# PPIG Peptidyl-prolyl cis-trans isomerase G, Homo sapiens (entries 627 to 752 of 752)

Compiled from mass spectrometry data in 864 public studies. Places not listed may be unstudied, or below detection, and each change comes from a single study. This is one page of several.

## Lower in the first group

heterozygous USP7 knockout vs wild type, undifferentiated [human SH-SY5Y neuroblastoma cells]: 1.5× (n=3)
2 days after wounding vs 1 day after wounding [full-thickness skin biopsies from leg wounds of healthy older adults]: 1.4× (n=14)
7 days after wounding vs 1 day after wounding [full-thickness skin biopsies from leg wounds of healthy older adults]: 1.5× (n=14)
SW620 vs SW480 cells [human SW620 colorectal adenocarcinoma cells vs human SW480 colorectal adenocarcinoma cells]: 1.4× (n=3)

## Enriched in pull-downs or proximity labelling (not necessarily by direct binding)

anti-PP4C vs IgG, control shRNA [immunoprecipitates from human 59M ovarian cancer cells]: quantified only in ctrl PP4C IP (n=3)
mutant GFP-ELOF1 pull-down vs GFP alone, untreated [GFP pull-downs from chromatin-enriched fractions of human cells]: 3.8× (n=4)
DHX15 pull-down vs control IgG [immunoprecipitates from cultured human cells carrying a control Renilla sgRNA]: 20× (n=3)
wild-type (2 h) CK1α pull-down vs CK1α knockout [anti-CK1α immunoprecipitates from human cultured cells]: 3× (n=4)
XIST RNA FISH+ labeling vs control [streptavidin pull-downs of biotinylated proteins from fixed human cultured cells]: quantified only in XIST FISH+ (n=3)
BirA*-ARGLU1 pull-down vs BirA* alone, both vehicle-treated [BioID streptavidin pull-downs of BirA*-ARGLU1 from human Flp-In T-REx 293 cells vs streptavidin pull-downs of BirA* control from human Flp-In T-REx 293 cells]: quantified only in ARGLU1 vehicle (n=2)
UXT BioID vs EGFP BioID, with FBS [streptavidin pull-downs of BioID-labelled proteins from human Flp-In T-REx 293 cells]: quantified only in UXT FBS (n=3)
UXT BioID vs EGFP BioID, starvation [streptavidin pull-downs of BioID-labelled proteins from human Flp-In T-REx 293 cells]: 4.5× (n=3)
BirA*-METTL3 (N-terminal) pull-down vs BirA* alone [streptavidin BioID pull-downs from human HEK293 T-REx Flp-In cells]: 2.2× (n=4)
ADAR1 p110 wild-type bait vs GFP control bait, no interferon [tagged-bait pull-downs from human Flp-In T-REx 293 cells]: quantified only in p110 WT untreated (n=3)
BirA-ADAR1 p110 EAA mutant vs BirA-GFP, both interferon alpha 2a treated [BioID proximity-labeling pull-downs from human Flp-In T-REx 293 cells]: quantified only in p110 EAA IFN (n=3)
BioID2-CLUH vs GFP-BioID2 [streptavidin pull-downs of biotinylated proteins from human HCT116 cells]: 2.4× (n=3)
RNase H digestion of 28S rRNA vs no RNase H [UV-crosslinked human HCT116 cells, RNA-crosslinked proteins released by targeted RNase H digestion]: quantified only in 28S digested (n=5)
DDX5 IP vs IgG IP, mock-infected [anti-DDX5 immunoprecipitates from human HCT116 cells]: quantified only in Mock DDX5 (n=2)
DDX5 IP vs IgG IP, SINV-infected [anti-DDX5 immunoprecipitates from human HCT116 cells]: quantified only in SINV DDX5 (n=3)
full-length RNPS1-TurboID vs NLS-TurboID control [streptavidin pull-downs of biotinylated proteins from human HEK293 Flp-In T-REx cells expressing FLAG-TurboID constructs]: 3.5× (n=4)
RNPS1 C-terminal deletion-TurboID vs NLS-TurboID control [streptavidin pull-downs of biotinylated proteins from human HEK293 Flp-In T-REx cells expressing FLAG-TurboID constructs]: 2.5× (n=4)
full-length RNPS1-UltraID vs NLS-UltraID control [streptavidin pull-downs of biotinylated proteins from human HEK293 Flp-In T-REx cells expressing Myc-UltraID constructs]: quantified only in RNPS1 full-length (n=4)
BmTyr with Cu labeling vs untransfected [human HEK293T cells, nucleus proximity-labeling samples]: 12× (n=3)
organic solvent extraction followed by Ti4+-IMAC capture vs total cell lysate [human 293T cells]: 49× (n=3)
organic solvent extraction of cross-linked nucleic acid-protein complexes vs total cell lysate [human 293T cells]: 11× (n=3)
Af1521 beads vs empty beads, with wild-type PARP14 expressed [Af1521 macrodomain pull-downs from human HEK293T cells expressing YFP-PARP14 vs empty control-bead pull-downs from human HEK293T cells expressing YFP-PARP14]: 7.4× (n=5, technical repeats)
Af1521 beads vs empty beads, with macrodomain 1 mutant PARP14 expressed [Af1521 macrodomain pull-downs from human HEK293T cells expressing YFP-PARP14 vs empty control-bead pull-downs from human HEK293T cells expressing YFP-PARP14]: 10× (n=5, technical repeats)
GFP-PP1-NIPP1 pull-down vs GFP alone [anti-GFP pull-downs from human HEK293T cells]: quantified only in GFP-PP1-NIPP1 (n=3)
SRSF7-GFP pull-down vs GFP alone, both with DMSO-free untreated cells [anti-GFP pull-downs from human MDA-MB-231 cells expressing SRSF7-GFP vs anti-GFP pull-downs from human MDA-MB-231 cells expressing GFP]: 11× (n=4)
anti-BAF155 pull-down vs rabbit IgG control [co-immunoprecipitations from nuclear fractions of human NCI-H660 cells]: quantified only in BAF155 H660 (n=3)
anti-PCGF6 pull-down vs rabbit IgG, DMSO-treated cells [RIME pull-downs from human OCI-Ly7 lymphoma cells]: 2× (n=4)
miniTurbo-mCherry-p62 proximity labelling vs mCherry-p62 without miniTurbo [streptavidin pull-downs of biotinylated proteins from human RPE1 cells stably expressing mCherry-p62]: 2.7× (n=4)
NS2A BioID vs negative control [BioID proximity-labelled proteins from human T-REx HEK293 cells]: 5.9× (n=3)

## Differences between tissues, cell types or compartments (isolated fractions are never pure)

embryonal carcinoma cells vs foreskin fibroblasts [Homo sapiens]: quantified only in EC cells (n=3)
nucleus vs cytosol, resting cells [Homo sapiens CD4+ T cells]: 5.9× higher (n=3)
embryonic stem cells vs foreskin fibroblasts [Homo sapiens]: quantified only in hESCs (n=3)
fibroblasts vs iPSCs [Homo sapiens]: 1.7× lower (n=3)
nuclear vs cytoplasmic fraction, mock-infected [Homo sapiens foreskin fibroblasts]: 10× higher (n=3)
microsomes vs cell lysate [human HEK293T cells expressing cleavable epitope-tagged REEP5]: 1.6× higher (n=3)
HepG2 cells vs PH5CH hepatocytes [Homo sapiens]: 2.6× higher (n=3)
HUVECs vs iPSCs [Homo sapiens]: 3.8× lower (n=3)
neurites vs somata, wild-type ZNF804A [Homo sapiens iPSC-derived cortical neurons]: 2.1× lower (n=5)
nucleus vs whole cell input [human neural stem cells]: 3.5× higher (n=4)
nucleus vs cytosol [human neural stem cells]: 5.5× higher (n=4)

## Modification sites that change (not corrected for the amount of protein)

K4 acetylation (Q13427): HDAC3 knockout with catalytically inactive HDAC3 vs wild type [human HAP1 cells]: 1.5× higher (n=3)
K48 acetylation (Q13427): HDAC3 knockout with catalytically inactive HDAC3 vs wild type [human HAP1 cells]: 1.7× higher (n=3)
K56 acetylation (Q13427): HDAC3 knockout with catalytically inactive HDAC3 vs wild type [human HAP1 cells]: 1.4× higher (n=3)
K662 acetylation (Q13427): MS-275 (3 µM, 24 h) vs untreated [human HAP1 cells]: 1.4× lower (n=3)
K736 acetylation (Q13427): HDAC3 knockout with catalytically inactive HDAC3 vs wild type [human HAP1 cells]: 1.6× higher (n=3)
S251 phosphorylation (Q13427): activation for 6 h vs unstimulated [human Jurkat T cells]: 3.5× higher (n=3)
S259 phosphorylation (Q13427): MRTX1257 (72 h) vs DMSO [human SW837 colorectal cancer cells]: 2.4× higher (n=4)
S290 phosphorylation (Q13427): CT45 siRNA vs control siRNA, carboplatin [human 59M ovarian cancer cells]: 96× lower (n=4)
S290 phosphorylation (Q13427): okadaic acid vs untreated [human retinal pigment epithelial cells]: 1.5× lower (n=3)
S315 phosphorylation (Q13427): 10% serum (10 min) vs untreated [human ML-1 cells]: 6.7× higher (n=4)
S356 phosphorylation (Q13427): cisplatin for 24 h vs untreated, V5 control cells [human OVCAR5 ovarian cancer cells]: 2.4× higher (n=4)
S356 phosphorylation (Q13427): cisplatin for 24 h vs untreated, V5-CT45 cells [human OVCAR5 ovarian cancer cells]: 3× higher (n=4)
S356 phosphorylation (Q13427): USP7 inhibitor (4 h) vs untreated [human retinal pigment epithelial cells]: 1.3× lower (n=2)
S356 phosphorylation (Q13427): okadaic acid vs untreated [human retinal pigment epithelial cells]: 1.3× lower (n=3)
S356 phosphorylation (Q13427): hypoxia and glucose deprivation vs normoxia and glucose-replete [human T24 bladder cancer cells]: 1.8× higher (n=3)
S356 and/or T358 phosphorylation (Q13427): CT45 siRNA vs control siRNA, carboplatin [human 59M ovarian cancer cells]: quantified only in siCT45 carboplatin (n=4)
S356 and/or T358 phosphorylation (Q13427): cardiac progenitor cell EVs (30 min) vs PBS [human HMEC-1 microvascular endothelial cells]: 1.5× higher (n=3)
S397 phosphorylation (Q13427): activation for 6 h vs unstimulated [human Jurkat T cells]: 1.8× lower (n=3)
S397 phosphorylation (Q13427): ARS-1620 (24 h) vs DMSO [human MIA PaCa-2 pancreatic cancer cells grown in 3D ultra-low adherence culture]: 3.4× higher (n=3)
S397 phosphorylation (Q13427): MRTX1257 (24 h) vs DMSO [human MIA PaCa-2 pancreatic cancer cells]: 1.9× higher (n=4)
S397 phosphorylation (Q13427): vvDD-IL2 vaccinia virus infection vs mock [human PANC-1 pancreatic carcinoma cells]: 1.6× higher (n=4)
S397 phosphorylation (Q13427): okadaic acid vs untreated [human retinal pigment epithelial cells]: 1.3× lower (n=3)
S397 phosphorylation (Q13427): 2 µM rosiglitazone vs solvent control [differentiated human SGBS adipocytes at day 12]: 2.1× lower (n=4)
S397 phosphorylation (Q13427): SCF (30 min) vs untreated [human skin-derived mast cells cultured from skin]: 4.2× lower (n=3)
S397 phosphorylation (Q13427): SCF (30 min) vs untreated [human skin-derived mast cells cultured from foreskin tissue]: 4.2× lower (n=3)
S413 phosphorylation (Q13427): 10% serum (10 min) vs untreated [human HaCaT cells]: 5.6× lower (n=4)
S413 phosphorylation (Q13427): cisplatin for 24 h vs untreated, V5 control cells [human OVCAR5 ovarian cancer cells]: 2.2× higher (n=4)
S413 phosphorylation (Q13427): cisplatin for 24 h vs untreated, V5-CT45 cells [human OVCAR5 ovarian cancer cells]: 2.4× higher (n=4)
S413 phosphorylation (Q13427): MRTX1257 (24 h) vs DMSO [human SW837 colorectal cancer cells]: 1.5× higher (n=4)
S415 phosphorylation (Q13427): MRTX1257 (24 h) vs DMSO [human NCI-H358 lung cancer cells]: 1.5× higher (n=4)
S415 phosphorylation (Q13427): 10% serum (10 min) vs untreated [human HaCaT cells]: 5.6× lower (n=4)
S415 phosphorylation (Q13427): MRTX1257 (24 h) vs DMSO [human MIA PaCa-2 pancreatic cancer cells]: 1.3× higher (n=4)
S415 phosphorylation (Q13427): okadaic acid vs untreated [human retinal pigment epithelial cells]: 1.3× lower (n=3)
S415 phosphorylation (Q13427): MRTX1257 (72 h) vs DMSO [human SW837 colorectal cancer cells]: 1.6× higher (n=4)
S431 phosphorylation (Q13427): vvDD-IL2 vaccinia virus infection vs mock [human PANC-1 pancreatic carcinoma cells]: 1.4× higher (n=4)
S433 phosphorylation (Q13427): vvDD-IL2 vaccinia virus infection vs mock [human PANC-1 pancreatic carcinoma cells]: 1.4× higher (n=4)
S442 phosphorylation (Q13427): vvDD-IL2 vaccinia virus infection vs mock [human PANC-1 pancreatic carcinoma cells]: 1.6× higher (n=4)
S506 phosphorylation (Q13427): activation for 18 h vs unstimulated [human Jurkat T cells]: 1.7× lower (n=3)
S514 phosphorylation (Q13427): vvDD-IL2 vaccinia virus infection vs mock [human PANC-1 pancreatic carcinoma cells]: 1.4× higher (n=4)
S533 phosphorylation (Q13427): 4 days vs 0 min of differentiation [human pluripotent stem cells differentiating into cerebral organoids]: 1.6× higher (n=4)
S533 phosphorylation (Q13427): 8 days vs 0 min of differentiation [human pluripotent stem cells differentiating into cerebral organoids]: 2.1× higher (n=4)
S544 and/or S546 phosphorylation (Q13427): CT45 siRNA vs control siRNA, carboplatin [human 59M ovarian cancer cells]: 1.8× higher (n=4)
S544 and/or S546 phosphorylation (Q13427): doxycycline-induced KRAS G12D vs vehicle [human iPSC-derived alveolar epithelial type 2 cells carrying doxycycline-inducible KRAS G12D]: 1.3× higher (n=4)
S546 phosphorylation (Q13427): DYRK1B-SFB overexpression (doxycycline, 36 h) vs DYRK1B control line [human RPE1 epithelial cells]: 1.4× lower (n=2)
S560 phosphorylation (Q13427): MRTX1257 (24 h) vs DMSO [human SW837 colorectal cancer cells]: 1.8× lower (n=4)
S577 phosphorylation (Q13427): vvDD-IL2 vaccinia virus infection vs mock [human PANC-1 pancreatic carcinoma cells]: 1.7× higher (n=4)
S585 phosphorylation (Q13427): vvDD-IL2 vaccinia virus infection vs mock [human PANC-1 pancreatic carcinoma cells]: 2.1× higher (n=4)
S587 phosphorylation (Q13427): vvDD-IL2 vaccinia virus infection vs mock [human PANC-1 pancreatic carcinoma cells]: 2.2× higher (n=4)
S630 phosphorylation (Q13427): 1 day vs 0 min of differentiation [human pluripotent stem cells differentiating into cerebral organoids]: 1.7× lower (n=4)
S631 phosphorylation (Q13427): MRTX1257 (24 h) vs DMSO [human MIA PaCa-2 pancreatic cancer cells]: 1.5× higher (n=4)
S636 phosphorylation (Q13427): vvDD-IL2 vaccinia virus infection vs mock [human PANC-1 pancreatic carcinoma cells]: 1.4× higher (n=4)
S658 phosphorylation (Q13427): vvDD-IL2 vaccinia virus infection vs mock [human PANC-1 pancreatic carcinoma cells]: 1.6× higher (n=4)
S687 phosphorylation (Q13427): 10% serum (10 min) vs untreated [human cardiac myocytes (HCM) in culture]: 23× lower (n=4)
S687 phosphorylation (Q13427): 2 µM rosiglitazone vs solvent control [differentiated human SGBS adipocytes at day 12]: quantified only in rosiglitazone (n=4)
S687 phosphorylation (Q13427): differentiated adipocytes (solvent) vs preadipocytes [differentiated human SGBS adipocytes at day 12 vs human SGBS preadipocytes]: quantified only in preadipocytes (n=4)
S696 phosphorylation (Q13427): MRTX1257 (72 h) vs DMSO [human NCI-H358 lung cancer cells]: 1.5× lower (n=4)
S696 phosphorylation (Q13427): MRTX1257 (24 h) vs DMSO [human MIA PaCa-2 pancreatic cancer cells]: 2.4× higher (n=4)
S696 phosphorylation (Q13427): 18 nM carfilzomib (24 h) vs DMSO [human MM.1S multiple myeloma cells]: 12× higher (n=3)
S696 phosphorylation (Q13427): vvDD-IL2 vaccinia virus infection vs mock [human PANC-1 pancreatic carcinoma cells]: 1.5× higher (n=4)
S696 phosphorylation (Q13427): DYRK1B-SFB overexpression (doxycycline, 36 h) vs DYRK1B control line [human RPE1 epithelial cells]: 1.3× lower (n=2)
S716 phosphorylation (Q13427): vvDD-IL2 vaccinia virus infection vs mock [human PANC-1 pancreatic carcinoma cells]: 1.5× higher (n=4)
S716 and/or S717 phosphorylation (Q13427): CT45 siRNA vs control siRNA, carboplatin [human 59M ovarian cancer cells]: 1.7× lower (n=4)
S716 and/or S717 phosphorylation (Q13427): activation for 6 h vs unstimulated [human Jurkat T cells]: 1.9× higher (n=3)
S716 and/or S717 phosphorylation (Q13427): cisplatin for 24 h vs untreated, V5-CT45 cells [human OVCAR5 ovarian cancer cells]: 3.1× lower (n=4)
S717 phosphorylation (Q13427): vvDD-IL2 vaccinia virus infection vs mock [human PANC-1 pancreatic carcinoma cells]: 1.4× higher (n=4)
S744 phosphorylation (Q13427): CT45 siRNA vs control siRNA, carboplatin [human 59M ovarian cancer cells]: 2× lower (n=4)
S744 and/or S753 phosphorylation (Q13427): LB-100 (4 µM, 12 h) vs untreated [human SW-480 colorectal adenocarcinoma cells]: 1.7× lower (n=4)
S745 phosphorylation (Q13427): Salmonella infection (30 min) vs uninfected [human HCT116 cells]: 2.1× lower (n=3)
S745 phosphorylation (Q13427): LB-100 (4 µM, 12 h) vs untreated [human SW-480 colorectal adenocarcinoma cells]: 1.7× lower (n=4)
S753 phosphorylation (Q13427): SARS-CoV-2 infection (24 h) vs mock [human A549-ACE2 cells]: 1.8× higher (n=3)
T358 phosphorylation (Q13427): MRTX1257 (24 h) vs DMSO [human NCI-H358 lung cancer cells]: 1.4× higher (n=4)
T358 phosphorylation (Q13427): cisplatin for 24 h vs untreated, V5 control cells [human OVCAR5 ovarian cancer cells]: 2.2× higher (n=4)
T358 phosphorylation (Q13427): cisplatin for 24 h vs untreated, V5-CT45 cells [human OVCAR5 ovarian cancer cells]: 2.7× higher (n=4)
T358 phosphorylation (Q13427): okadaic acid vs untreated [human retinal pigment epithelial cells]: 1.3× lower (n=3)
T358 phosphorylation (Q13427): hypoxia and glucose deprivation vs normoxia and glucose-replete [human T24 bladder cancer cells]: 1.8× higher (n=3)
T562 phosphorylation (Q13427): MRTX1257 (24 h) vs DMSO [human SW837 colorectal cancer cells]: 1.8× lower (n=4)
T611 phosphorylation (Q13427): MRTX1257 (24 h) vs DMSO [human NCI-H358 lung cancer cells]: 1.7× higher (n=4)
T611 phosphorylation (Q13427): MRTX1257 (24 h) vs DMSO [human SW837 colorectal cancer cells]: 1.4× higher (n=4)
T611 phosphorylation (Q13427): MRTX1257 (72 h) vs DMSO [human SW837 colorectal cancer cells]: 1.4× higher (n=4)
T748 phosphorylation (Q13427): CT45 siRNA vs control siRNA, carboplatin [human 59M ovarian cancer cells]: 2× lower (n=4)
T748 phosphorylation (Q13427): 8 days vs 0 min of differentiation [human pluripotent stem cells differentiating into cerebral organoids]: 1.6× lower (n=4)
T748 phosphorylation (Q13427): LB-100 (4 µM, 12 h) vs untreated [human SW-480 colorectal adenocarcinoma cells]: 1.9× lower (n=4)